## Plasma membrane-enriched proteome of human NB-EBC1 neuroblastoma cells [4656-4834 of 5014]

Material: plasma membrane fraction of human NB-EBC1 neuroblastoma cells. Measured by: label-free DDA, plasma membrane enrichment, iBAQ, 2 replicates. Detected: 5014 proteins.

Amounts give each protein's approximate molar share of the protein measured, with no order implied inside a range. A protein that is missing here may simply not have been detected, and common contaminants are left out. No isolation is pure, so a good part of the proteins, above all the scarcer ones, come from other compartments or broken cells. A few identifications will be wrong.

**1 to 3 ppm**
* ABCA2 (ATP-binding cassette sub-family A member 2) [Q9BZC7]	annotated in: endosome membrane and lysosome
* ABL2 (Tyrosine-protein kinase ABL2) [P42684]	annotated in: cytoplasm and cytoskeleton
* ACIN1 (Apoptotic chromatin condensation inducer in the nucleus) [Q9UKV3]	annotated in: nucleus and nucleoplasm
* ADGRL3 (Adhesion G protein-coupled receptor L3) [Q9HAR2]	annotated in: cell membrane and postsynaptic cell membrane
* AFG2B (ATPase family gene 2 protein homolog B) [Q9BVQ7]	annotated in: cytoplasm and cytoskeleton
* AGAP3 (Arf-GAP with GTPase, ANK repeat and PH domain-containing protein 3) [Q96P47]	annotated in: cytoplasm
* AGO2 (Protein argonaute-2) [Q9UKV8]	annotated in: cytoplasm and p-body
* AGTPBP1 (Cytosolic carboxypeptidase 1) [Q9UPW5]	annotated in: cytoplasm and cytosol
* AKAP13 (A-kinase anchor protein 13) [Q12802]	annotated in: cytoplasm and cytosol
* AKAP9 (A-kinase anchor protein 9) [Q99996]	annotated in: Golgi and cytoplasm
* ANAPC2 (Anaphase-promoting complex subunit 2) [Q9UJX6]
* ARFGEF1 (Brefeldin A-inhibited guanine nucleotide-exchange protein 1) [Q9Y6D6]	annotated in: cytoplasm and perinuclear region
* ARHGAP18 (Rho GTPase-activating protein 18) [Q8N392]	annotated in: cytoplasm
* ARHGAP26 (Rho GTPase-activating protein 26) [Q9UNA1]	annotated in: endosome membrane and cytoplasm
* ARHGEF1 (Rho guanine nucleotide exchange factor 1) [Q92888]	annotated in: cytoplasm and membrane
* ARHGEF10 (Rho guanine nucleotide exchange factor 10) [O15013]
* ARMCX1 (Armadillo repeat-containing X-linked protein 1) [Q9P291]	annotated in: mitochondrion
* ASAP1 (Arf-GAP with SH3 domain, ANK repeat and PH domain-containing protein 1) [Q9ULH1]	annotated in: cytoplasm and membrane
* ATR (Serine/threonine-protein kinase ATR) [Q13535]	annotated in: nucleus and chromosome
* CADPS (Calcium-dependent secretion activator 1) [Q9ULU8]	annotated in: synapse and cytoplasmic vesicle
* CCAR1 (Cell division cycle and apoptosis regulator protein 1) [Q8IX12]	annotated in: cytoplasm and perinuclear region
* CDV3 (Protein CDV3 homolog) [Q9UKY7]	annotated in: cytoplasm
* CLCN2 (Chloride channel protein 2) [P51788]	annotated in: cell membrane and basolateral cell membrane
* CSTF1 (Cleavage stimulation factor subunit 1) [Q05048]	annotated in: nucleus
* DBR1 (Lariat debranching enzyme) [Q9UK59]	annotated in: nucleus
* DCLK2 (Serine/threonine-protein kinase DCLK2) [Q8N568]	annotated in: cytoplasm and cytoskeleton
* DENND4C (DENN domain-containing protein 4C) [Q5VZ89]	annotated in: cytoplasmic vesicle membrane and cell membrane
* EBF3 (Transcription factor COE3) [Q9H4W6]	annotated in: nucleus
* ELAC2 (Zinc phosphodiesterase ELAC protein 2) [Q9BQ52]	annotated in: mitochondrion and nucleus
* ELAPOR1 (Endosome/lysosome-associated apoptosis and autophagy regulator 1) [Q6UXG2]	annotated in: cell membrane and late endosome membrane
* EML5 (Echinoderm microtubule-associated protein-like 5) [Q05BV3]	annotated in: cytoplasm and cytoskeleton
* ERCC6L (DNA excision repair protein ERCC-6-like) [Q2NKX8]	annotated in: chromosome and centromere
* FAM171A1 (Protein FAM171A1) [Q5VUB5]	annotated in: cell membrane
* FRAS1 (Extracellular matrix organizing protein FRAS1) [Q86XX4]	annotated in: cell membrane
* GAB1 (GRB2-associated-binding protein 1) [Q13480]
* GATAD2B (Transcriptional repressor p66-beta) [Q8WXI9]	annotated in: nucleus and chromosome
* GCC1 (GRIP and coiled-coil domain-containing protein 1) [Q96CN9]	annotated in: cytoplasm and Golgi
* GFM1 (Elongation factor G, mitochondrial) [Q96RP9]	annotated in: mitochondrion
* GOLGA1 (Golgin subfamily A member 1) [Q92805]	annotated in: Golgi and cytoplasmic vesicle
* GPATCH4 (G patch domain-containing protein 4) [Q5T3I0]
* GPSM2 (G-protein-signaling modulator 2) [P81274]	annotated in: cytoplasm and cell cortex
* GTF2H2/GTF2H2C (General transcription factor IIH subunit 2) [Q13888]	annotated in: nucleus
* HARS2 (Histidine--tRNA ligase, mitochondrial) [P49590]	annotated in: mitochondrion
* HEATR5A (HEAT repeat-containing protein 5A) [Q86XA9]
* HELLS (Lymphoid-specific helicase) [Q9NRZ9]	annotated in: nucleus
* HMGXB4 (HMG domain-containing protein 4) [Q9UGU5]	annotated in: nucleus
* HNRNPUL1 (Heterogeneous nuclear ribonucleoprotein U-like protein 1) [Q9BUJ2]	annotated in: nucleus
* HPS5 (BLOC-2 complex member HPS5) [Q9UPZ3]	annotated in: cytoplasm and cytosol
* ICA1 (Islet cell autoantigen 1) [Q05084]	annotated in: cytoplasm and cytosol
* IFT172 (Intraflagellar transport protein 172 homolog) [Q9UG01]	annotated in: cell projection and cilium
* IFT80 (Intraflagellar transport protein 80 homolog) [Q9P2H3]	annotated in: cytoplasm and cytoskeleton
* IL17RA (Interleukin-17 receptor A) [Q96F46]	annotated in: cell membrane and secreted
* INPP5B (Type II inositol 1,4,5-trisphosphate 5-phosphatase) [P32019]	annotated in: cytoplasm and cytosol
* INTS5 (Integrator complex subunit 5) [Q6P9B9]	annotated in: nucleus and cytoplasm
* INTS7 (Integrator complex subunit 7) [Q9NVH2]	annotated in: nucleus and chromosome
* KBTBD11 (Kelch repeat and BTB domain-containing protein 11) [O94819]
* KCNB2 (Potassium voltage-gated channel subfamily B member 2) [Q92953]	annotated in: cell membrane and perikaryon
* KIF18B (Kinesin-like protein KIF18B) [Q86Y91]	annotated in: nucleus and cytoplasm
* LARP1 (La-related protein 1) [Q6PKG0]	annotated in: cytoplasm and cytoplasmic granule
* LLGL2 (LLGL scribble cell polarity complex component 2) [Q6P1M3]	annotated in: cytoplasm
* LRIG2 (Leucine-rich repeats and immunoglobulin-like domains protein 2) [O94898]	annotated in: cell membrane and cytoplasm
* LRRN1 (Leucine-rich repeat neuronal protein 1) [Q6UXK5]	annotated in: membrane
* LTBP4 (Latent-transforming growth factor beta-binding protein 4) [Q8N2S1]	annotated in: secreted and extracellular space
* LUZP1 (Leucine zipper protein 1) [Q86V48]	annotated in: cytoplasm and cytoskeleton
* MAGEC1 (Melanoma-associated antigen C1) [O60732]	annotated in: cytoplasm
* MAPT (Microtubule-associated protein tau) [P10636]	annotated in: cytoplasm and cytosol
* MARK1 (Serine/threonine-protein kinase MARK1) [Q9P0L2]	annotated in: cell membrane and cytoplasm
* MEIS1/MEIS2 (Homeobox protein Meis1) [O00470]	annotated in: nucleus
* MICAL3 ([F-actin]-monooxygenase MICAL3) [Q7RTP6]	annotated in: cytoplasm and cell cortex
* MINDY1 (Ubiquitin carboxyl-terminal hydrolase MINDY-1) [Q8N5J2]
* MPHOSPH10 (U3 small nucleolar ribonucleoprotein protein MPP10) [O00566]	annotated in: nucleus and nucleolus
* MRPS28 (Small ribosomal subunit protein bS1m) [Q9Y2Q9]	annotated in: mitochondrion
* MSTO1 (Protein misato homolog 1) [Q9BUK6]	annotated in: mitochondrion and cytoplasm
* MTARC2 (Mitochondrial amidoxime reducing component 2) [Q969Z3]	annotated in: mitochondrion and peroxisome
* MYO9B (Unconventional myosin-IXb) [Q13459]	annotated in: cytoplasm and cell cortex
* NAA16 (N-alpha-acetyltransferase 16, NatA auxiliary subunit) [Q6N069]
* NAALAD2 (N-acetylated-alpha-linked acidic dipeptidase 2) [Q9Y3Q0]	annotated in: cell membrane
* NCAPD3 (Condensin-2 complex subunit D3) [P42695]	annotated in: nucleus
* NCKIPSD (NCK-interacting protein with SH3 domain) [Q9NZQ3]	annotated in: nucleus
* NDE1 (Nuclear distribution protein nudE homolog 1) [Q9NXR1]	annotated in: cytoplasm and cytoskeleton
* NEDD1 (Protein NEDD1) [Q8NHV4]	annotated in: cytoplasm and cytoskeleton
* NEK3 (Serine/threonine-protein kinase Nek3) [P51956]	annotated in: cytoplasm and cell projection
* NEURL4 (Neuralized-like protein 4) [Q96JN8]	annotated in: cytoplasm and cytoskeleton
* NHS (Actin remodeling regulator NHS) [Q6T4R5]	annotated in: apical cell membrane and cell projection
* NLN (Neurolysin, mitochondrial) [Q9BYT8]	annotated in: mitochondrion and cytoplasm
* NOL10 (Nucleolar protein 10) [Q9BSC4]	annotated in: nucleus and nucleolus
* NTRK1 (High affinity nerve growth factor receptor) [P04629]	annotated in: cell membrane and early endosome membrane
* ORC3 (Origin recognition complex subunit 3) [Q9UBD5]	annotated in: nucleus and chromosome
* PC (Pyruvate carboxylase, mitochondrial) [P11498]	annotated in: mitochondrion
* PDS5A (Sister chromatid cohesion protein PDS5 homolog A) [Q29RF7]	annotated in: nucleus
* PDS5B (Sister chromatid cohesion protein PDS5 homolog B) [Q9NTI5]	annotated in: nucleus
* PIGQ (Phosphatidylinositol N-acetylglucosaminyltransferase subunit Q) [Q9BRB3]	annotated in: membrane
* PIP5K1A (Phosphatidylinositol 4-phosphate 5-kinase type-1 alpha) [Q99755]	annotated in: cell membrane and cytoplasm
* PLCD4 (1-phosphatidylinositol 4,5-bisphosphate phosphodiesterase delta-4) [Q9BRC7]	annotated in: membrane and nucleus
* PLEKHO1 (Pleckstrin homology domain-containing family O member 1) [Q53GL0]	annotated in: cell membrane and nucleus
* PNN (Pinin) [Q9H307]	annotated in: nucleus and cell junction
* POLA1 (DNA polymerase alpha catalytic subunit) [P09884]	annotated in: nucleus and cytoplasm
* POLR3A (DNA-directed RNA polymerase III subunit RPC1) [O14802]	annotated in: nucleus and cytoplasm
* PTK2 (Focal adhesion kinase 1) [Q05397]	annotated in: cell junction and focal adhesion
* PTPN12 (Tyrosine-protein phosphatase non-receptor type 12) [Q05209]	annotated in: cytoplasm and cell junction
* RANBP9 (Ran-binding protein 9) [Q96S59]	annotated in: cytoplasm and nucleus
* RAPH1 (Ras-associated and pleckstrin homology domains-containing protein 1) [Q70E73]	annotated in: cell membrane and cell projection
* RBBP5 (Retinoblastoma-binding protein 5) [Q15291]	annotated in: nucleus
* RBM15 (RNA-binding protein 15) [Q96T37]	annotated in: nucleus and nucleoplasm
* RBM22 (Pre-mRNA-splicing factor RBM22) [Q9NW64]	annotated in: nucleus and cytoplasm
* RBM26 (RNA-binding protein 26) [Q5T8P6]
* REC8 (Meiotic recombination protein REC8 homolog) [O95072]	annotated in: nucleus and chromosome
* RPH3A (Rabphilin-3A) [Q9Y2J0]	annotated in: cytoplasmic vesicle and secretory vesicle
* SH2D3C (SH2 domain-containing protein 3C) [Q8N5H7]	annotated in: cytoplasm and cell membrane
* SLIT1 (Slit homolog 1 protein) [O75093]	annotated in: secreted
* SMARCC1 (SWI/SNF complex subunit SMARCC1) [Q92922]	annotated in: nucleus and cytoplasm
* SNX16 (Sorting nexin-16) [P57768]	annotated in: early endosome membrane and late endosome membrane
* SORCS2 (VPS10 domain-containing receptor SorCS2) [Q96PQ0]	annotated in: cell membrane and cell projection
* SPOCK1 (Testican-1) [Q08629]	annotated in: secreted and extracellular space
* SRA1 (Steroid receptor RNA activator 1) [Q9HD15]	annotated in: nucleus and cytoplasm
* SRGAP1 (SLIT-ROBO Rho GTPase-activating protein 1) [Q7Z6B7]
* SRRM1 (Serine/arginine repetitive matrix protein 1) [Q8IYB3]	annotated in: nucleus
* STBD1 (Starch-binding domain-containing protein 1) [O95210]	annotated in: preautophagosomal structure membrane and endoplasmic reticulum
* STXBP5L (Syntaxin-binding protein 5-like) [Q9Y2K9]	annotated in: cytoplasm and cell membrane
* SULF2 (Extracellular sulfatase Sulf-2) [Q8IWU5]	annotated in: endoplasmic reticulum and Golgi
* SVIL (Supervillin) [O95425]	annotated in: cell membrane and cytoplasm
* SYN2 (Synapsin-2) [Q92777]	annotated in: synapse
* TACC2 (Transforming acidic coiled-coil-containing protein 2) [O95359]	annotated in: cytoplasm and nucleus
* TAOK2 (Serine/threonine-protein kinase TAO2) [Q9UL54]	annotated in: cytoplasmic vesicle membrane and cytoplasm
* THOC1 (THO complex subunit 1) [Q96FV9]	annotated in: nucleus and nucleoplasm
* TIAM1 (Rho guanine nucleotide exchange factor TIAM1) [Q13009]	annotated in: cell junction and cell membrane
* TRAFD1 (TRAF-type zinc finger domain-containing protein 1) [O14545]
* TRAPPC13 (Trafficking protein particle complex subunit 13) [A5PLN9]
* TRIM33 (E3 ubiquitin-protein ligase TRIM33) [Q9UPN9]	annotated in: nucleus
* TRIP11 (Thyroid receptor-interacting protein 11) [Q15643]	annotated in: Golgi and cytoplasm
* TRRAP (Transformation/transcription domain-associated protein) [Q9Y4A5]	annotated in: nucleus
* TTC7A (Tetratricopeptide repeat protein 7A) [Q9ULT0]	annotated in: cytoplasm and cell membrane
* TUBGCP2 (Gamma-tubulin complex component 2) [Q9BSJ2]	annotated in: cytoplasm and cytoskeleton
* UBR1 (E3 ubiquitin-protein ligase UBR1) [Q8IWV7]	annotated in: cytoplasm and cytosol
* UBR3 (E3 ubiquitin-protein ligase UBR3) [Q6ZT12]	annotated in: membrane
* UFD1 (Ubiquitin recognition factor in ER-associated degradation protein 1) [Q92890]	annotated in: nucleus and cytoplasm
* UNC13B (Protein unc-13 homolog B) [O14795]	annotated in: cytoplasm and membrane
* USP16 (Ubiquitin carboxyl-terminal hydrolase 16) [Q9Y5T5]	annotated in: nucleus and cytoplasm
* USP34 (Ubiquitin carboxyl-terminal hydrolase 34) [Q70CQ2]
* VIRMA (Protein virilizer homolog) [Q69YN4]	annotated in: nucleus and nucleoplasm
* VPS13B (Intermembrane lipid transfer protein VPS13B) [Q7Z7G8]	annotated in: recycling endosome membrane and cytoplasmic vesicle
* XPC (DNA repair protein complementing XP-C cells) [Q01831]	annotated in: nucleus and chromosome
* XPO4 (Exportin-4) [Q9C0E2]	annotated in: cytoplasm and nucleus
* ZMYM2 (Zinc finger MYM-type protein 2) [Q9UBW7]	annotated in: nucleus
* ZNF598 (E3 ubiquitin-protein ligase ZNF598) [Q86UK7]	annotated in: cytoplasm and cytosol
* ZYG11B (Protein zyg-11 homolog B) [Q9C0D3]	annotated in: cytoplasm
* ZZEF1 (Zinc finger ZZ-type and EF-hand domain-containing protein 1) [O43149]

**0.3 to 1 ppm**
* ANK3 (Ankyrin-3) [Q12955]	annotated in: cytoplasm and cytoskeleton
* ANKRD17 (Ankyrin repeat domain-containing protein 17) [O75179]	annotated in: cytoplasm and nucleus
* CENPE (Centromere-associated protein E) [Q02224]	annotated in: chromosome and centromere
* CEP290 (Centrosomal protein of 290 kDa) [O15078]	annotated in: cytoplasm and cytoskeleton
* CLEC16A (Protein CLEC16A) [Q2KHT3]	annotated in: endosome membrane and lysosome
* CPSF2 (Cleavage and polyadenylation specificity factor subunit 2) [Q9P2I0]	annotated in: nucleus
* CWC22 (Pre-mRNA-splicing factor CWC22 homolog) [Q9HCG8]	annotated in: nucleus
* FAM219B (Protein FAM219B) [Q5XKK7]
* GCFC2 (Intron Large complex component GCFC2) [P16383]	annotated in: nucleus and nucleoplasm
* HEATR3 (HEAT repeat-containing protein 3) [Q7Z4Q2]
* HECTD4 (Probable E3 ubiquitin-protein ligase HECTD4) [Q9Y4D8]	annotated in: membrane
* KIF14 (Kinesin-like protein KIF14) [Q15058]	annotated in: nucleus and cytoplasm
* L2HGDH (L-2-hydroxyglutarate dehydrogenase, mitochondrial) [Q9H9P8]	annotated in: mitochondrion
* MAP3K12 (Mitogen-activated protein kinase kinase kinase 12) [Q12852]	annotated in: cytoplasm and cell membrane
* MDC1 (Mediator of DNA damage checkpoint protein 1) [Q14676]	annotated in: nucleus and chromosome
* MIB1 (E3 ubiquitin-protein ligase MIB1) [Q86YT6]	annotated in: cytoplasm and cytoskeleton
* MOCS3 (Adenylyltransferase and sulfurtransferase MOCS3) [O95396]	annotated in: cytoplasm and cytosol
* NKRF (NF-kappa-B-repressing factor) [O15226]	annotated in: nucleus and nucleolus
* OAS3 (2'-5'-oligoadenylate synthase 3) [Q9Y6K5]	annotated in: cytoplasm and nucleus
* PDE9A (High affinity cGMP-specific 3',5'-cyclic phosphodiesterase 9A) [O76083]	annotated in: cell projection and ruffle membrane
* PKP2 (Plakophilin-2) [Q99959]	annotated in: nucleus and cell junction
* PSD (PH and SEC7 domain-containing protein 1) [A5PKW4]	annotated in: cell membrane and cell projection
* PUS7 (Pseudouridylate synthase 7 homolog) [Q96PZ0]	annotated in: nucleus
* RAPGEF6 (Rap guanine nucleotide exchange factor 6) [Q8TEU7]	annotated in: cytoplasm and cell membrane
* RRM2B (Ribonucleoside-diphosphate reductase subunit M2 B) [Q7LG56]	annotated in: cytoplasm and nucleus
* SEMA4B (Semaphorin-4B) [Q9NPR2]	annotated in: membrane
* SLTM (SAFB-like transcription modulator) [Q9NWH9]	annotated in: nucleus
* SMARCA1 (SWI/SNF-related matrix-associated actin-dependent regulator of chromatin subfamily A member 1) [P28370]	annotated in: nucleus and chromosome
* TPX2 (Targeting protein for Xklp2) [Q9ULW0]	annotated in: nucleus and cytoplasm
* TRMT11 (tRNA (guanine(10)-N(2))-methyltransferase TRMT11) [Q7Z4G4]	annotated in: cytoplasm
* UBE3C (Ubiquitin-protein ligase E3C) [Q15386]
* WDR19 (WD repeat-containing protein 19) [Q8NEZ3]	annotated in: cell projection and cilium